Homo sapiens NMI (N-myc-interactor) (entries 1 to 284 of 569)

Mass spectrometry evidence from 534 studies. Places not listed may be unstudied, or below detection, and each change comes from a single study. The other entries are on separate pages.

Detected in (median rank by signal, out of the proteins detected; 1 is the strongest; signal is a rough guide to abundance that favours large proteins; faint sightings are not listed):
• THP-1 macrophages (Homo sapiens with Vaccinia virus)  rank 660 of 7200 (1 study)
• skin-derived mast cells  rank 530 of 4100 (1 study)
• OCI-Ly1 cells  rank 920 of 7900 (1 study)
• pleura  rank 780 of 5500 (1 study)
• pancreatic cancer cell lines  rank 780 of 3500 (1 study)
• neutrophils  rank 760 of 3100 (4 studies, 300 to 900)
• EGI-1 cells  rank 1000 of 5800 (1 study)
• SeAx cells  rank 820 of 3500 (1 study)
• blood neutrophils  rank 940 of 3900 (8 studies, middle half 810 to 1200)
• A-498 cells  rank 1100 of 5300 (2 studies, 980 to 1300)
• mammary epithelial and breast cancer cell lines  rank 1000 of 4300 (1 study)
• CD8+ T cells  rank 860 of 2900 (1 study)
• pancreatic ductal adenocarcinoma cells  rank 610 of 1400 (1 study)
• Hs 578T cells  rank 1200 of 5500 (1 study)
• HEL cells  rank 1200 of 5500 (1 study)
• SNU-387 cells  rank 1300 of 6300 (2 studies, 660 to 2000)
• HPAC cells  rank 1300 of 6100 (1 study)
• THP-1 cells (Homo sapiens with Mycobacterium marinum)  rank 960 of 3100 (1 study)
• THP-1 cells (Homo sapiens with Semliki Forest virus)  rank 1200 of 4900 (1 study)
• peripheral blood mononuclear cells  rank 1400 of 5900 (5 studies, 1200 to 2900)
• giant cell tumor of bone cells  rank 1500 of 7000 (1 study)
• foreskin fibroblasts  rank 1600 of 7200 (1 study)
• lymphoma cell lines  rank 1800 of 9100 (1 study)
• Panc 10.05 cells  rank 1400 of 5500 (1 study)
• low-density neutrophils  rank 1100 of 3200 (1 study)
• A431 cells  rank 1500 of 6200 (4 studies, 1000 to 3500)
• metastatic pancreatic ductal adenocarcinoma tumor  rank 1600 of 7000 (1 study)
• HPAF-II cells  rank 980 of 2700 (3 studies, 660 to 1800)
• OE33 cells  rank 1100 of 3700 (1 study)
• fibroblasts (Homo sapiens with Murine respirovirus)  rank 1600 of 7300 (1 study)
• SNU-423 cells  rank 1600 of 6600 (1 study)
• pancreatic tumor  rank 1800 of 8200 (2 studies, 1700 to 1900)
• EA.hy926 cells  rank 1800 of 7900 (2 studies, 1600 to 1900)
• JHOC-5 cells  rank 1700 of 6900 (2 studies, 1300 to 2000)
• LS1034 cells  rank 1800 of 7900 (1 study)
• intermediate monocytes  rank 1300 of 4100 (1 study)
• SCaBER cells  rank 1500 of 5400 (1 study)
• microglia  rank 1800 of 7200 (1 study)
• colon goblet cells  rank 1700 of 6800 (1 study)
• NALM-6 cells  rank 1900 of 8100 (1 study)
• BT-549 cells  rank 1800 of 7000 (3 studies, 890 to 2000)
• Calu-3 cells (Homo sapiens with Severe acute respiratory syndrome coronavirus 2)  rank 1800 of 7400 (4 studies, 700 to 4300)
• THP-1 cells  rank 1700 of 5900 (11 studies, middle half 1400 to 2000)
• pericytes  rank 1700 of 6500 (1 study)
• CaOV3 cells  rank 1500 of 5000 (1 study)
• OKF6/TERT1 cells  rank 1400 of 4100 (1 study)
• coronary artery smooth muscle cells  rank 1400 of 4000 (1 study)
• iPSC-derived microglia  rank 1800 of 6500 (3 studies, 950 to 1900)
• SD-1 cells  rank 1700 of 5700 (1 study)
• lymphoblastoid cells  rank 1400 of 3600 (2 studies, 940 to 1800)
• KM12C cells  rank 1900 of 6800 (1 study)
• tear fluid  rank 1300 of 3100 (3 studies, 1200 to 1400)
• kidney tubular epithelial cells  rank 2200 of 9200 (1 study)
• A549 cells (Homo sapiens with Severe acute respiratory syndrome coronavirus 2)  rank 1800 of 6000 (2 studies, 1700 to 2000)
• THP-1 macrophages  rank 1700 of 4900 (7 studies, 570 to 2800)
• ACHN cells  rank 1400 of 3400 (1 study)
• mesenchymal stem cells  rank 2000 of 6900 (2 studies, 1100 to 2800)
• KM12L4a cells  rank 1800 of 5600 (1 study)
• skin  rank 1600 of 4400 (2 studies, 1300 to 1900)
• cholangiocytes  rank 2100 of 7500 (1 study)
• SW1990 cells  rank 2000 of 7000 (1 study)
• TEX cells  rank 2000 of 6800 (1 study)
• monocyte-derived macrophages  rank 1700 of 5000 (8 studies, middle half 1300 to 2100)
• MCF7 and T47D cells  rank 2100 of 7400 (1 study)
• AsPC-1 cells  rank 1800 of 5300 (2 studies, 1600 to 2000)
• H460 cells  rank 2000 of 6500 (1 study)
• KM12SM cells  rank 2000 of 6700 (1 study)
• Capan-2 cells  rank 1500 of 3700 (2 studies, 1400 to 1500)
• thymus  rank 1400 of 3100 (1 study)
• activated CD4+ T cells  rank 1400 of 3400 (1 study)
• LM2 cells  rank 2100 of 7400 (1 study)
• BT40 cells  rank 1700 of 4600 (1 study)
• pericytes (Homo sapiens with Severe acute respiratory syndrome coronavirus 2)  rank 2000 of 6500 (1 study)
• Caki-2 cells  rank 1400 of 3300 (1 study)
• leukemic stem/progenitor cells  rank 2200 of 7800 (1 study)
• BT-20 cells  rank 1900 of 6000 (2 studies)
• OCI-AML2 cells  rank 1800 of 5200 (2 studies, 1400 to 2200)
• pericytes (Homo sapiens with Human immunodeficiency virus 1 with Severe acute respiratory syndrome coronavirus 2)  rank 2000 of 6500 (1 study)
• synovial membrane  rank 2100 of 7000 (1 study)
• nasal mucosa  rank 1600 of 4000 (1 study)
• macrophages  rank 1600 of 3900 (1 study)
• osteoblasts  rank 2100 of 7100 (1 study)
• HPNE cells  rank 1800 of 4900 (1 study)
• induced regulatory T cells  rank 1500 of 3500 (1 study)
• MUTZ-3 cells  rank 1700 of 4200 (1 study)
• mobilized peripheral blood CD34+ cells  rank 2400 of 8300 (1 study)
• NCI-H838 cells  rank 1500 of 3100 (1 study)
• WI-38 cells  rank 1300 of 2500 (1 study)
• mature monocyte-derived dendritic cells  rank 1600 of 3800 (1 study)
• mature monocyte-derived dendritic cells (Homo sapiens with human herpesvirus 1)  rank 1600 of 3800 (1 study)
• SCC13 cells  rank 1700 of 4400 (1 study)
• monocytes  rank 1400 of 3000 (3 studies, 1400 to 2500)
• CD8+ CAR-T cells  rank 2100 of 6400 (1 study)
• CD34+ hematopoietic stem/progenitor cells  rank 2200 of 7000 (1 study)
• H441 cells  rank 2300 of 7700 (2 studies, 2000 to 2700)
• blood platelets  rank 1600 of 3700 (2 studies, 1300 to 1900)
• AML blasts  rank 2000 of 5800 (2 studies, 1700 to 2300)
• monocyte-derived mature dendritic cells  rank 1700 of 3900 (1 study)
• circulating osteoprogenitor cells  rank 1400 of 2900 (1 study)
• HFF-1 cells (Homo sapiens with Human betaherpesvirus 5)  rank 1900 of 5100 (1 study)
• SKOV3-IP1 cells  rank 2100 of 6300 (1 study)
• placenta barrier model  rank 2300 of 7000 (1 study)
• monocyte-derived mature dendritic cells (Homo sapiens with Human alphaherpesvirus 1)  rank 1700 of 3900 (1 study)
• mesangial cells  rank 2200 of 6800 (1 study)
• AML cells  rank 2100 of 5800 (4 studies, 920 to 3600)
• PL45 cells  rank 1400 of 2500 (1 study)
• B cells  rank 1500 of 2900 (3 studies, 1300 to 2400)
• HCC1937 cells  rank 1700 of 4100 (1 study)
• A549 cells (Homo sapiens with Influenza A virus)  rank 2300 of 7100 (4 studies, 1600 to 2600)
• A549-hACE2 cells  rank 2200 of 6700 (1 study)
• monocyte-derived mature dendritic cells (Homo sapiens with Human alphaherpesvirus 2)  rank 1700 of 3900 (1 study)
• fibroblasts  rank 2300 of 6800 (5 studies, 1600 to 4600)
• gingival crevicular fluid (Homo sapiens with microbial community)  rank 1400 of 2500 (1 study)
• MV4-11 cells  rank 2200 of 6300 (6 studies, 1300 to 3700)
• T24 cells  rank 2500 of 7700 (2 studies, 900 to 4000)
• CD4+ T cells  rank 2500 of 7700 (2 studies, 1900 to 3000)
• SUM159PT cells  rank 2100 of 5600 (3 studies, 1900 to 2600)
• HK-2 cells (Homo sapiens with Severe acute respiratory syndrome coronavirus 2)  rank 1900 of 4300 (1 study)
• mature monocyte-derived dendritic cells (Homo sapiens with human herpesvirus 2)  rank 1800 of 3800 (1 study)
• skeletal muscle  rank 2000 of 5100 (1 study)
• PANC-1 and stellate cell co-culture  rank 1300 of 2200 (1 study)
• Caco-2 cells  rank 1900 of 4700 (2 studies, 790 to 3100)
• glioblastoma cells  rank 2700 of 8700 (2 studies, 2500 to 2900)
• A549-hACE2 cells (Homo sapiens with Severe acute respiratory syndrome coronavirus 2)  rank 2400 of 6700 (1 study)
• MDA-MB-468 cells  rank 2400 of 6700 (3 studies, 1700 to 2900)
• HCCLM3 cells  rank 2200 of 5800 (1 study)
• LS180 cells  rank 3000 of 11000 (1 study)
• A549 cells  rank 2400 of 6700 (18 studies, middle half 1600 to 3300)
• KG-1a cells  rank 2200 of 6000 (1 study)
• colorectal cancer organoids  rank 2000 of 4600 (2 studies, 1600 to 2300)
• lung  rank 2500 of 7300 (4 studies, 2400 to 2600)
• 3D bone model  rank 1700 of 3300 (1 study)
• OCI-AML3 cells  rank 1900 of 4300 (3 studies, 1100 to 2200)
• cancer-associated fibroblasts  rank 2400 of 6700 (2 studies, 1700 to 3100)
• tumor pericytes  rank 2200 of 5600 (1 study)
• tumor interstitial fluid  rank 1400 of 2200 (1 study)
• jejunal enterocytes  rank 2300 of 6200 (1 study)
• pancreatic stellate cells  rank 1900 of 4200 (1 study)
• bone marrow plasma cells  rank 2300 of 5900 (1 study)
• JeKo-1 cells  rank 2200 of 5500 (1 study)
• EOL-1 cells  rank 2300 of 5900 (1 study)
• monocyte-derived dendritic cells  rank 1400 of 2100 (1 study)
• trophectoderm stem cells  rank 1700 of 3000 (1 study)
• OCI-AML5 cells  rank 2300 of 5900 (1 study)
• Hs 766T cells  rank 1600 of 2700 (1 study)
• QH cells  rank 1800 of 3500 (1 study)
• KM12 cells  rank 2300 of 5500 (2 studies, 1500 to 3000)
• RPMI-8226 cells  rank 2400 of 6200 (2 studies, 1600 to 3200)
• CFPAC-1 cells  rank 1500 of 2300 (1 study)
• gingival fibroblasts (Homo sapiens with Human alphaherpesvirus 1)  rank 2200 of 5200 (1 study)
• Jurkat cells  rank 2600 of 7100 (10 studies, middle half 2200 to 4000)
• head and neck squamous cell carcinoma tumor  rank 3000 of 9200 (1 study)
• SET-2 cells  rank 2400 of 5900 (1 study)
• CD4+CCR6+ T cells  rank 2200 of 5000 (1 study)
• SUIT-2 cells  rank 1600 of 2500 (1 study)
• KGN cells  rank 2000 of 4100 (3 studies, 1800 to 2300)
• dermal fibroblasts  rank 2500 of 6400 (3 studies, 2400 to 2900)
• KG-1 cells  rank 2400 of 6000 (1 study)
• T47D cells  rank 2300 of 5200 (4 studies, 1400 to 3500)
• NCI-H1975 cells  rank 2300 of 5500 (2 studies, 1700 to 3000)
• MDA-MB-231-LM2 cells  rank 2400 of 5600 (1 study)
• vertebra  rank 2400 of 5700 (1 study)
• SW480 cells  rank 2900 of 8500 (3 studies, 2600 to 3200)
• Ewing sarcoma cells  rank 2700 of 7300 (1 study)
• ovarian tumor  rank 2700 of 7300 (3 studies, 1600 to 3300)
• PSN1 cells  rank 3000 of 8900 (1 study)
• DKFZ-BT40 cells  rank 2400 of 5600 (1 study)
• PEO1 cells  rank 2500 of 6300 (1 study)
• CD4+ CAR-T cells  rank 2300 of 5100 (1 study)
• peripheral blood leukemia cells  rank 2400 of 5600 (3 studies, 2300 to 3000)
• GP2d cells  rank 2600 of 6700 (1 study)
• SK-OV-3 cells  rank 2000 of 3900 (3 studies, 1800 to 2700)
• LM3 cells  rank 2300 of 5300 (1 study)
• MM6 cells  rank 2500 of 5900 (1 study)
• pancreatic tumor epithelium  rank 1800 of 3200 (1 study)
• liver metastasis  rank 2700 of 7000 (1 study)
• T cells  rank 2200 of 4800 (4 studies, 1400 to 2500)
• renal proximal tubular epithelial cells (Homo sapiens with BK polyomavirus)  rank 2800 of 7500 (1 study)
• hematopoietic stem cells  rank 1900 of 3500 (1 study)
• OV81.2 cells  rank 2800 of 7200 (1 study)
• MM.1S cells  rank 2600 of 6400 (6 studies, 1600 to 3100)
• renal proximal tubular epithelial cells  rank 2900 of 7500 (1 study)
• Caki-1 cells  rank 1900 of 3400 (1 study)
• T-ALL cells  rank 2800 of 7500 (1 study)
• colorectal tumor  rank 2400 of 5100 (4 studies, 2000 to 3700)
• PANC-1 cells  rank 2600 of 6200 (6 studies, 1300 to 3600)
• K562 cells  rank 2800 of 6900 (16 studies, middle half 2000 to 3300)
• HFFF-TERT fibroblasts  rank 2800 of 6900 (2 studies, 2200 to 3400)
• osteosarcoma cells  rank 2800 of 7100 (1 study)
• NIH:OVCAR-3 cells  rank 2400 of 4900 (1 study)
• HLE-B3 cells  rank 2300 of 4600 (1 study)
• HMy2.C1R cells  rank 3000 of 7700 (1 study)
• MIA PaCa-2 cells  rank 2700 of 6100 (5 studies, 2500 to 4200)
• platelets  rank 2100 of 3800 (2 studies, 1900 to 2300)
• A431/CCKBR cells  rank 2000 of 3500 (1 study)
• HT-29 cells  rank 3100 of 8300 (4 studies, 2100 to 4100)
• HFFF-TERT fibroblasts (Homo sapiens with Vaccinia virus)  rank 2900 of 6900 (2 studies, 2200 to 3500)
• colon mucosa  rank 2300 of 4600 (2 studies, 1800 to 2800)
• RS4;11 cells  rank 2600 of 5800 (1 study)
• HaCaT cells (Homo sapiens with Human alphaherpesvirus 1)  rank 2600 of 5800 (1 study)
• Ramos cells  rank 2800 of 6600 (3 studies, 2500 to 3400)
• CHME3 cells  rank 2100 of 3800 (1 study)
• A549-ACE2 cells  rank 2500 of 5300 (2 studies, 2400 to 2600)
• tumor  rank 2700 of 6200 (1 study)
• pelvis  rank 2500 of 5400 (1 study)
• iPSC-derived macrophages  rank 2300 of 4500 (4 studies, 1400 to 3300)
• lung tumor  rank 2800 of 6600 (3 studies, 1400 to 2900)
• N/TERT-1 keratinocytes  rank 2900 of 6900 (1 study)
• cytotrophoblast progenitor cells  rank 1900 of 2900 (1 study)
• OVSAHO cells  rank 2500 of 5000 (1 study)
• melanoma  rank 3000 of 7400 (2 studies, 2600 to 3400)
• JJN-3 cells  rank 3200 of 8400 (1 study)
• skull  rank 2500 of 5100 (1 study)
• HEL92.1.7 cells  rank 2700 of 5800 (1 study)
• pelvis bone marrow  rank 2600 of 5500 (1 study)
• Caco-2 cells (Homo sapiens with Severe acute respiratory syndrome coronavirus 2)  rank 2600 of 5200 (3 studies, 2500 to 5100)
• A2780 cells  rank 2800 of 6100 (2 studies, 1700 to 3800)
• H1944 cells  rank 1800 of 2700 (1 study)
• EBC-1 cells  rank 3000 of 7100 (1 study)
• skin fibroblasts  rank 2400 of 4400 (5 studies, 1800 to 5200)
• colon organoids  rank 3100 of 7500 (1 study)
• gastric cancer cell lines  rank 3100 of 7500 (1 study)
• SK-MEL-28 cells  rank 3700 of 11000 (1 study)
• bone marrow mesenchymal stem cells  rank 3000 of 7100 (1 study)
• jejunal mucosa  rank 2900 of 6400 (1 study)
• SU.86.86 cells  rank 3200 of 7900 (1 study)
• Mono-Mac-6 cells  rank 2800 of 6000 (1 study)
• peripheral blood AML blasts  rank 2700 of 5500 (1 study)
• MDA-MB-231 cells  rank 2800 of 5900 (19 studies, middle half 2100 to 3200)
• olfactory mucosa  rank 2100 of 3300 (1 study)
• PLB-985 cells  rank 2800 of 5900 (1 study)
• IGROV1 cells  rank 2600 of 5200 (1 study)
• ME-1 cells  rank 2800 of 5800 (1 study)
• RKO cells  rank 3100 of 7000 (5 studies, 2900 to 4200)
• naive T cells  rank 2700 of 5400 (1 study)
• MOLT-4 cells  rank 2700 of 5600 (2 studies, 2200 to 3300)
• H226 cells  rank 2100 of 3100 (1 study)
• U2OS cells  rank 3000 of 6700 (4 studies, 2000 to 7000)
• ileum  rank 2200 of 3500 (1 study)
• dermal microvascular endothelial cells  rank 3000 of 6700 (2 studies, 2000 to 4100)
• HaCaT cells  rank 3100 of 7100 (4 studies, 2100 to 4100)
• H4 cells  rank 2700 of 5100 (1 study)
• MCF-7 cells  rank 3200 of 7600 (12 studies, middle half 2100 to 4600)
• GAMG cells  rank 3100 of 7000 (2 studies, 3000 to 3200)
• MOLM-13 cells  rank 3300 of 7600 (2 studies, 2400 to 4100)
• chronic lymphocytic leukemia cells  rank 2300 of 3600 (2 studies, 2000 to 2600)
• HGEK-16 gingival keratinocytes (Homo sapiens with Aggregatibacter aphrophilus with Aggregatibacter actinomycetemcomitans)  rank 2200 of 3300 (1 study)
• ABC-1 cells  rank 2200 of 3300 (1 study)
• Calu-3 cells  rank 3200 of 7400 (2 studies, 1500 to 5000)
• NCI-H1568 cells  rank 3200 of 7200 (1 study)
• ovarian clear cell carcinoma cells  rank 3000 of 6100 (1 study)
• SW1463 cells  rank 3500 of 8600 (1 study)
• BT-474 cells  rank 3300 of 7300 (2 studies, 1600 to 4900)
• OECM-1 cells  rank 3100 of 6700 (1 study)
• transplanted colon organoids  rank 2600 of 4700 (1 study)
• HGEK-16 gingival keratinocytes (Homo sapiens with Aggregatibacter actinomycetemcomitans)  rank 2200 of 3300 (1 study)
• PL-21 cells  rank 2900 of 5700 (1 study)
• vertebra bone marrow  rank 2800 of 5400 (1 study)
• HGEK-16 gingival keratinocytes (Homo sapiens with Aggregatibacter aphrophilus)  rank 2200 of 3300 (1 study)
• LS174T cells  rank 3000 of 6000 (1 study)
• NCI-H2030 cells  rank 2900 of 5600 (2 studies, 2400 to 3400)
• NB4 cells  rank 2700 of 4900 (2 studies, 1600 to 3900)
• T2 cells  rank 2700 of 4700 (1 study)
• U-87 MG cells  rank 3500 of 7900 (2 studies, 3400 to 3600)
• HUVEC  rank 3200 of 6500 (5 studies, 2500 to 4600)
• SCC61 cells  rank 2300 of 3300 (1 study)
• A549-ACE2 cells (Homo sapiens with Severe acute respiratory syndrome coronavirus 2)  rank 3000 of 6000 (2 studies, 2200 to 3900)
• breast tumor  rank 2800 of 4900 (3 studies, 1900 to 3400)
• SKM-1 cells  rank 3100 of 6000 (1 study)
• cultured breast cell line  rank 3300 of 6900 (1 study)
• 1321N1 cells  rank 4100 of 11000 (1 study)
• liver sinusoidal endothelial cells  rank 3300 of 6800 (1 study)
• KBM-7 cells  rank 3400 of 7500 (1 study)
• hTERT RPE-1 cells  rank 3500 of 7800 (2 studies, 3200 to 3800)
• RPTEC/TERT1 cells  rank 2500 of 4000 (1 study)
• cardiac fibroblasts  rank 2500 of 3900 (1 study)
• endothelial colony forming cells  rank 3600 of 8300 (1 study)
• memory T cells  rank 3000 of 5500 (1 study)
• MRC-5 cells  rank 3100 of 5900 (1 study)
• Kasumi-1 cells  rank 2700 of 4500 (3 studies, 2100 to 4100)
• valve interstitial cells  rank 3500 of 7600 (1 study)
• BJ-5ta cells  rank 3200 of 6400 (1 study)
• KURAMOCHI cells  rank 2800 of 5100 (1 study)
• A375 cells  rank 3200 of 6500 (8 studies, middle half 2800 to 3800)